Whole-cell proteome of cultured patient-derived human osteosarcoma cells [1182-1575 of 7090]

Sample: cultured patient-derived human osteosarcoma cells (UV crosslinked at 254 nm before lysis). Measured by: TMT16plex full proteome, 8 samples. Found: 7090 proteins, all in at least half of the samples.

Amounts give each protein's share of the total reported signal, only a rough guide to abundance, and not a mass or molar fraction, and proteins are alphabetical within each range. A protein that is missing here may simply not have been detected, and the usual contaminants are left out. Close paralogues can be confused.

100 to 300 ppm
Angio-associated migratory cell protein (AAMP); ATP-binding cassette sub-family D member 3 (ABCD3); ATP-binding cassette sub-family F member 2 (ABCF2); Active breakpoint cluster region-related protein (ABR); Very long-chain specific acyl-CoA dehydrogenase, mitochondrial (ACADVL); Acetyl-CoA acetyltransferase, cytosolic (ACAT2); Acyl-coenzyme A thioesterase 9, mitochondrial (ACOT9); Long-chain-fatty-acid--CoA ligase 1 (ACSL1); Activity-dependent neuroprotector homeobox protein (ADNP); S-adenosylhomocysteine hydrolase-like protein 1 (AHCYL1); A-kinase anchor protein 13 (AKAP13); A-kinase anchor protein 8-like (AKAP8L); Aflatoxin B1 aldehyde reductase member 2 (AKR7A2); Methylmalonate-semialdehyde/malonate-semialdehyde dehydrogenase [acylating], mitochondrial (ALDH6A1); AMP deaminase 2 (AMPD2); Anaphase-promoting complex subunit 1 (ANAPC1); Acidic leucine-rich nuclear phosphoprotein 32 family member E (ANP32E); Annexin A11 (ANXA11); Annexin A7 (ANXA7); AP-1 complex subunit beta-1 (AP1B1); Acylamino-acid-releasing enzyme (APEH); ADP-ribosylation factor GTPase-activating protein 2 (ARFGAP2); Rho GTPase-activating protein 29 (ARHGAP29); Rho guanine nucleotide exchange factor 1 (ARHGEF1); AT-rich interactive domain-containing protein 1A (ARID1A); Actin-related protein 2/3 complex subunit 3 (ARPC3); Aspartyl/asparaginyl beta-hydroxylase (ASPH); Sodium/potassium-transporting ATPase subunit beta-3 (ATP1B3).
V-type proton ATPase subunit B, brain isoform (ATP6V1B2); V-type proton ATPase subunit H (ATP6V1H); Ataxin-2 (ATXN2); BAG family molecular chaperone regulator 2 (BAG2); BAG family molecular chaperone regulator 3 (BAG3); Bromodomain adjacent to zinc finger domain protein 1A (BAZ1A); Dual E2 ubiquitin-conjugating enzyme/E3 ubiquitin-protein ligase BIRC6 (BIRC6); Biorientation of chromosomes in cell division protein 1-like 1 (BOD1L1); 3'(2'),5'-bisphosphate nucleotidase 1 (BPNT1); TATA-binding protein-associated factor 172 (BTAF1); Transcription factor BTF3 (BTF3); Calcium/calmodulin-dependent protein kinase (CaM kinase) II delta, isoform CRA_e (CAMK2D); Adenylyl cyclase-associated protein (CAP2); Caveolin-1 (CAV1); Coiled-coil domain-containing protein 124 (CCDC124); Coiled-coil domain-containing protein 25 (CCDC25); PAT complex subunit CCDC47 (CCDC47); Cell division cycle protein 16 homolog (CDC16); Cell division cycle protein 23 homolog (CDC23); Serine/threonine-protein kinase MRCK beta (CDC42BPB); Cadherin-11 (CDH11); Cadherin-2 (CDH2); Cyclin-dependent kinase 2 (CDK2); Cyclin-dependent kinase 7 (CDK7); Protein CDV3 homolog (CDV3); CUG triplet repeat, RNA binding protein 1, isoform CRA_c (CELF1); Centromere-associated protein E (CENPE); Cofilin-2 (CFL2).
Chromosome alignment-maintaining phosphoprotein 1 (CHAMP1); Charged multivesicular body protein 1b (CHMP1B); CLIP-associating protein 2 (CLASP2); Chloride intracellular channel protein 1 (CLIC1); N-acylneuraminate cytidylyltransferase (CMAS); Collagen alpha-2(V) chain (COL5A2); Collagen alpha-1(VI) chain (COL6A1); Catechol O-methyltransferase (COMT); Coatomer subunit gamma-1 (COPG1); Coatomer subunit gamma-2 (COPG2); Coronin-1B (CORO1B); Cleavage and polyadenylation specificity factor subunit 2 (CPSF2); Cleavage and polyadenylation specificity factor subunit 6 (CPSF6); Adapter molecule crk (CRK); Crooked neck-like protein 1 (CRNKL1); Beta/gamma crystallin domain-containing protein 1 (CRYBG1); Cleavage stimulation factor subunit 1 (CSTF1); Cleavage stimulation factor subunit 3 (CSTF3); C-terminal-binding protein 1 (CTBP1); Cullin-4A (CUL4A); NADH-cytochrome b5 reductase 3 (CYB5R3); Disabled homolog 2 (DAB2); DDB1- and CUL4-associated factor 13 (DCAF13); Dynactin subunit 2 (DCTN2); Dynactin subunit 3 (DCTN3); Probable ATP-dependent RNA helicase DDX20 (DDX20); ATP-dependent RNA helicase DDX39A (DDX39A); Probable ATP-dependent RNA helicase DDX41 (DDX41).
ATP-dependent RNA helicase DDX54 (DDX54); Probable ATP-dependent RNA helicase DDX56 (DDX56); Delta(24)-sterol reductase (DHCR24); ATP-dependent RNA helicase DHX29 (DHX29); Probable ATP-dependent RNA helicase DHX37 (DHX37); Pre-mRNA-splicing factor ATP-dependent RNA helicase PRP16 (DHX38); Death-inducer obliterator 1 (DIDO1); DnaJ homolog subfamily A member 3, mitochondrial (DNAJA3); DnaJ homolog subfamily B member 6 (DNAJB6); Dedicator of cytokinesis protein 1 (DOCK1); Dedicator of cytokinesis protein 10 (DOCK10); Dipeptidyl peptidase 9 (DPP9); Thymidylate kinase (DTYMK); Cytoplasmic dynein 1 intermediate chain 2 (DYNC1I2); Cytoplasmic dynein 1 light intermediate chain 2 (DYNC1LI2); Delta(3,5)-Delta(2,4)-dienoyl-CoA isomerase, mitochondrial (ECH1); Endothelial differentiation-related factor 1 (EDF1); EH domain-binding protein 1 (EHBP1); Translation initiation factor eIF-2B subunit epsilon (EIF2B5); Eukaryotic translation initiation factor 3 subunit M (EIF3M); Eukaryotic translation initiation factor 4H (EIF4H); Zinc phosphodiesterase ELAC protein 2 (ELAC2); Elongator complex protein 1 (ELP1); Elongator complex protein 2 (ELP2); Echinoderm microtubule-associated protein-like 1 (EML1); Protein enabled homolog (ENAH); Alpha-endosulfine (ENSA); Protein 4.1 (EPB41).
DNA excision repair protein ERCC-6-like (ERCC6L); Erlin-2 (ERLIN2); S-formylglutathione hydrolase (ESD); ESF1 homolog (ESF1); Extended synaptotagmin-2 (ESYT2); RNA-binding protein EWS (EWSR1); Exocyst complex component 8 (EXOC8); Fatty acid-binding protein 5 (FABP5); FAS-associated factor 1 (FAF1); Protein NOXP20 (FAM114A1); rRNA 2'-O-methyltransferase fibrillarin (FBL); Squalene synthase (FDFT1); FH1/FH2 domain-containing protein 1 (FHOD1); FK506-binding protein 15 (FKBP15); Fibronectin type III domain-containing protein 3B (FNDC3B); Ras GTPase-activating protein-binding protein 2 (G3BP2); Cyclin-G-associated kinase (GAK); Transcriptional repressor p66-alpha (GATAD2A); Transcriptional repressor p66-beta (GATAD2B); GRIP and coiled-coil domain-containing protein 2 (GCC2); Glutamate--cysteine ligase catalytic subunit (GCLC); Gamma-glutamyl hydrolase (GGH); GRB10-interacting GYF protein 2 (GIGYF2); Lactoylglutathione lyase (GLO1); Glyoxalase domain-containing protein 4 (GLOD4); Bifunctional UDP-N-acetylglucosamine 2-epimerase/N-acetylmannosamine kinase (GNE); Guanine nucleotide-binding protein-like 3 (GNL3); Golgin subfamily A member 2 (GOLGA2).
G-patch domain and KOW motifs-containing protein (GPKOW); GRIP1-associated protein 1 (GRIPAP1); Glutathione S-transferase kappa 1 (GSTK1); General transcription factor 3C polypeptide 1 (GTF3C1); Holocytochrome c-type synthase (HCCS); Haloacid dehalogenase-like hydrolase domain-containing 5 (HDHD5); Helicase, lymphoid-specific, isoform CRA_b (HELLS); Beta-hexosaminidase subunit beta (HEXB); 3-hydroxyisobutyryl-CoA hydrolase, mitochondrial (HIBCH); High mobility group protein HMG-I/HMG-Y (HMGA1); Hydroxymethylglutaryl-CoA synthase, cytoplasmic (HMGCS1); Hyaluronan mediated motility receptor (HMMR); Heme oxygenase 2 (HMOX2); Heterogeneous nuclear ribonucleoprotein A0 (HNRNPA0); Heterogeneous nuclear ribonucleoprotein A/B (HNRNPAB); Heterogeneous nuclear ribonucleoprotein H2 (HNRNPH2); Protein Hook homolog 3 (HOOK3); 3-hydroxyacyl-CoA dehydrogenase type-2 (HSD17B10); Hydroxysteroid dehydrogenase-like protein 2 (HSDL2); 10 kDa heat shock protein, mitochondrial (HSPE1); Basement membrane-specific heparan sulfate proteoglycan core protein (HSPG2); Isopentenyl-diphosphate Delta-isomerase 1 (IDI1); Importin-4 (IPO4); Ras GTPase-activating-like protein IQGAP3 (IQGAP3); Inositol-3-phosphate synthase 1 (ISYNA1); Integrin alpha-V (ITGAV); Intersectin-1 (ITSN1); KN motif and ankyrin repeat domain-containing protein 2 (KANK2).
Lysine-specific histone demethylase 1A (KDM1A); Lysine-specific demethylase 3B (KDM3B); Kinesin-like protein KIF15 (KIF15); LIM and cysteine-rich domains protein 1 (LMCD1); Lipopolysaccharide-responsive and beige-like anchor protein (LRBA); Leucine-rich repeat flightless-interacting protein 1 (LRRFIP1); Protein LSM14 homolog B (LSM14B); Lanosterol synthase (LSS); E3 ubiquitin-protein ligase listerin (LTN1); Mitotic spindle assembly checkpoint protein MAD2A (MAD2L1); Protein mago nashi homolog (MAGOH); Lysosomal alpha-mannosidase (MAN2B1); Microtubule-associated protein 1A (MAP1A); Dual specificity mitogen-activated protein kinase kinase 1 (MAP2K1); Dual specificity mitogen-activated protein kinase kinase 3 (MAP2K3); Methylcrotonoyl-CoA carboxylase beta chain, mitochondrial (MCCC2); Mini-chromosome maintenance complex-binding protein (MCMBP); NADP-dependent malic enzyme (ME1); LRP chaperone MESD (MESD); Afadin (MLLT4); MMS19 nucleotide excision repair protein homolog (MMS19); Mannosyl-oligosaccharide glucosidase (MOGS); Protein MON2 homolog (MON2); Double-strand break repair protein MRE11A (MRE11A); Large ribosomal subunit protein bL19m (MRPL19); Large ribosomal subunit protein mL44 (MRPL44); Small ribosomal subunit protein uS2m (MRPS2); Metastasis-associated protein MTA1 (MTA1).
Bifunctional methylenetetrahydrofolate dehydrogenase/cyclohydrolase, mitochondrial (MTHFD2); Serine/threonine-protein kinase mTOR (MTOR); Unconventional myosin-Va (MYO5A); Neuron navigator 1 (NAV1); Nibrin (NBN); Nuclear cap-binding protein subunit 1 (NCBP1); BOS complex subunit NCLN (NCLN); Kinetochore protein NDC80 homolog (NDC80); NADH dehydrogenase [ubiquinone] 1 alpha subcomplex subunit 9, mitochondrial (NDUFA9); NADH dehydrogenase [ubiquinone] iron-sulfur protein 3, mitochondrial (NDUFS3); Na(+)/H(+) exchange regulatory cofactor NHE-RF1 (NHERF1); Protein Niban 1 (NIBAN1); 60S ribosome subunit biogenesis protein NIP7 homolog (NIP7); Nipped-B-like protein (NIPBL); Omega-amidase NIT2 (NIT2); Nucleolar complex protein 2 homolog (NOC2L); Nucleolar protein 11 (NOL11); Nucleolar protein 16 (NOP16); Nucleolar protein 9 (NOP9); NAD(P)H dehydrogenase [quinone] 1 (NQO1); 5'-nucleotidase (NT5E); Nucleobindin-1 (NUCB1); FMR1-interacting protein NUFIP2 (NUFIP2); Nuclear pore complex protein Nup107 (NUP107); Nucleoporin p54 (NUP54); OCIA domain-containing protein 1 (OCIAD1); Inositol polyphosphate 5-phosphatase OCRL (OCRL); 2-oxoglutarate dehydrogenase complex component E1 (OGDH).
Prolyl 3-hydroxylase 1 (P3H1); Protein kinase C and casein kinase substrate in neurons protein 2 (PACSIN2); RNA polymerase II-associated factor 1 homolog (PAF1); Platelet-activating factor acetylhydrolase IB subunit alpha1 (PAFAH1B3); 4'-phosphopantetheine phosphatase (PANK4); Bifunctional 3'-phosphoadenosine 5'-phosphosulfate synthase 2 (PAPSS2); Protein mono-ADP-ribosyltransferase PARP4 (PARP4); Poly(rC)-binding protein 2 (PCBP2); 28 kDa heat- and acid-stable phosphoprotein (PDAP1); Programmed cell death protein 4 (PDCD4); Pyruvate dehydrogenase protein X component, mitochondrial (PDHX); Pescadillo homolog (PES1); PHD finger protein 6 (PHF6); Phosphatidylinositol 4-phosphate 3-kinase C2 domain-containing subunit alpha (PIK3C2A); Putative phospholipase B-like 2 (PLBD2); Pleiotropic regulator 1 (PLRG1); Plastin-1 (PLS1); Pinin (PNN); Pogo transposable element with ZNF domain (POGZ); DNA polymerase (POLA1); DNA-directed RNA polymerase I subunit RPA1 (POLR1A); DNA-directed RNA polymerase I subunit RPA49 (POLR1E); DNA-directed RNA polymerase III subunit RPC2 (POLR3B); Amidophosphoribosyltransferase (PPAT); Peptidyl-prolyl cis-trans isomerase F, mitochondrial (PPIF); Peptidyl-prolyl cis-trans isomerase (PPIH); Serine/threonine-protein phosphatase 1 regulatory subunit 10 (PPP1R10); Protein phosphatase 3 catalytic subunit alpha (PPP3CA).
Serine/threonine-protein phosphatase 6 catalytic subunit (PPP6C); Proline-rich protein PRCC (PRCC); Thioredoxin-dependent peroxide reductase, mitochondrial (PRDX3); DNA primase small subunit (PRIM1); cAMP-dependent protein kinase type II-alpha regulatory subunit (PRKAR2A); U4/U6 small nuclear ribonucleoprotein Prp3 (PRPF3); Proteasome subunit alpha type (PSMA2); Proteasome subunit beta type-5 (PSMB5); 26S proteasome non-ATPase regulatory subunit 7 (PSMD7); Proteasome activator complex subunit 1 (PSME1); Paraspeckle component 1 (PSPC1); Small ribosomal subunit protein mS39 (PTCD3); Focal adhesion kinase 1 (PTK2); tRNA pseudouridine synthase (PUS1); Periodic tryptophan protein 1 homolog (PWP1); Pyrroline-5-carboxylate reductase 1, mitochondrial (PYCR1); Glutamine--tRNA ligase (QARS); Glutamine--tRNA ligase (QARS1); Ras-related protein Rab-18 (RAB18); Ras-related protein Rab-1A (RAB1A); Ras-related protein Rab-2A (RAB2A); Ras-related protein Rab-34, isoform NARR (RAB34); Rab3 GTPase-activating protein catalytic subunit (RAB3GAP1); Ras-related protein Rab-8B (RAB8B); Rab GTPase-binding effector protein 1 (RABEP1); Rac GTPase-activating protein 1 (RACGAP1); mRNA export factor RAE1 (RAE1); Retinoblastoma-binding protein 5 (RBBP5).
RNA-binding protein 10 (RBM10); RNA-binding protein 12B (RBM12B); RNA-binding protein 25 (RBM25); RNA-binding protein 26 (RBM26); RNA-binding protein 8A (RBM8A); Recombining binding protein suppressor of hairless (RBPJ); RalBP1-associated Eps domain-containing protein 1 (REPS1); Oligoribonuclease, mitochondrial (REXO2); Regulator of microtubule dynamics protein 3 (RMDN3); E3 ubiquitin-protein ligase RNF213 (RNF213); Aminopeptidase B (RNPEP); Replication protein A 32 kDa subunit (RPA2); Ribosome production factor 2 homolog (RPF2); Ribosomal protein L19 (RPL19); Large ribosomal subunit protein eL21 (RPL21); Large ribosomal subunit protein eL22 (RPL22); 60S ribosomal protein L27 (RPL27); Large ribosomal subunit protein eL30 (RPL30); Large ribosomal subunit protein eL43 (RPL37A); Regulation of nuclear pre-mRNA domain-containing protein 2 (RPRD2); Small ribosomal subunit protein eS6 (RPS6); Ribosomal RNA processing protein 1 homolog A (RRP1); Ras suppressor protein 1 (RSU1); Reticulon-4 (RTN4); RUN and FYVE domain-containing protein 1 (RUFY1); Protein S100-A13 (S100A13); Scaffold attachment factor B2 (SAFB2); Sorting and assembly machinery component 50 homolog (SAMM50).
Protein SCAF8 (SCAF8); Secretory carrier-associated membrane protein 3 (SCAMP3); SCARB1 protein (SCARB1); Lysosome membrane protein 2 (SCARB2); Protein scribble homolog (SCRIB); N-terminal kinase-like protein (SCYL1); Protein transport protein Sec24C (SEC24C); Splicing factor 3A subunit 2 (SF3A2); Sideroflexin (SFXN3); Endophilin-B1 (SH3GLB1); SH3 domain-containing kinase-binding protein 1 (SH3KBP1); Mitochondrial 2-oxoglutarate/malate carrier protein (SLC25A11); ADP/ATP translocase 2 (SLC25A5); Kanadaptin (SLC4A1AP); SAFB-like transcription modulator (SLTM); SWI/SNF-related matrix-associated actin-dependent regulator of chromatin subfamily A containing DEAD/H box 1 (SMARCAD1); Serine/threonine-protein kinase SMG1 (SMG1); NHP2-like protein 1 (SNU13); Spartin (SPART); SPATS2-like protein (SPATS2L); Cytospin-A (SPECC1L); Signal recognition particle 9 kDa protein (SRP9); SRSF protein kinase 1 (SRPK1); Serine/arginine-rich splicing factor 5 (SRSF5); Cohesin subunit SA-2 (STAG2); Dolichyl-diphosphooligosaccharide--protein glycosyltransferase subunit STT3A (STT3A); Syntaxin-binding protein 1 (STXBP1); Supervillin (SVIL).
Threonine--tRNA ligase, mitochondrial (TARS2); Putative deoxyribonuclease TATDN1 (TATDN1); TBC1 domain family member 15 (TBC1D15); Tubulin-folding cofactor B (TBCB); Tubulin-specific chaperone D (TBCD); FAST kinase domain-containing protein 4 (TBRG4); Transcription elongation factor A protein 1 (TCEA1); Very-long-chain enoyl-CoA reductase (TECR); Dimethyladenosine transferase 2, mitochondrial (TFB2M); THO complex subunit 3 (THOC3); THO complex subunit 5 (THOC5); Transmembrane 9 superfamily member 2 (TM9SF2); Transmembrane emp24 domain-containing protein 10 (TMED10); Transmembrane protein 214 (TMEM214); Transmembrane protein 43 (TMEM43); Tropomodulin-3 (TMOD3); Torsin-1A-interacting protein 1 (TOR1AIP1); Torsin-1A-interacting protein 2 (TOR1AIP2); Targeting protein for Xklp2 (TPX2); Transformer-2 protein homolog alpha (TRA2A); Telomerase RNA component interacting RNase (TRIR); tRNA (guanine(37)-N(1))-methyltransferase (TRMT5); Transformation/transcription domain-associated protein (TRRAP); Elongation factor Ts, mitochondrial (TSFM); Tetratricopeptide repeat protein 27 (TTC27); Tubulin--tyrosine ligase-like protein 12 (TTLL12); Tubulin beta chain (TUBB); Gamma-tubulin complex component 3 (TUBGCP3).
Thymidylate synthase (TYMS); Ubiquitin-conjugating enzyme E2 K (UBE2K); Ubiquitin-protein ligase E3C (UBE3C); Ubiquitin conjugation factor E4 B (UBE4B); E3 ubiquitin-protein ligase UBR5 (UBR5); Ubiquitin-fold modifier-conjugating enzyme 1 (UFC1); Ubiquitin fusion degradation protein 1 homolog (UFD1L); Cytochrome b-c1 complex subunit 1, mitochondrial (UQCRC1); Ubiquitin carboxyl-terminal hydrolase 48 (USP48); Probable U3 small nucleolar RNA-associated protein 11 (UTP11); U3 small nucleolar RNA-associated protein 25 homolog (UTP25); Vesicle-associated membrane protein-associated protein A (VAPA); Vasodilator-stimulated phosphoprotein (VASP); Versican core protein (VCAN); Vacuolar protein sorting-associated protein 18 homolog (VPS18); Chromosome 6 open reading frame 55, isoform CRA_b (VTA1); WASH complex subunit 5 (WASHC5); WD repeat-containing protein 18 (WDR18); WD repeat-containing protein 5 (WDR5); Protein Wiz (WIZ); Tyrosine--tRNA ligase, mitochondrial (YARS2); ATP-dependent zinc metalloprotease YME1L1 (YME1L1); 14-3-3 protein beta/alpha (YWHAB); 14-3-3 protein gamma (YWHAG); 14-3-3 protein theta (YWHAQ); Transcriptional repressor protein YY1 (YY1); Zinc finger CCCH domain-containing protein 11A (ZC3H11A); Zinc finger CCCH domain-containing protein 14 (ZC3H14).
CAAX prenyl protease 1 homolog (ZMPSTE24); MYND-type zinc finger-containing chromatin reader ZMYND8 (ZMYND8).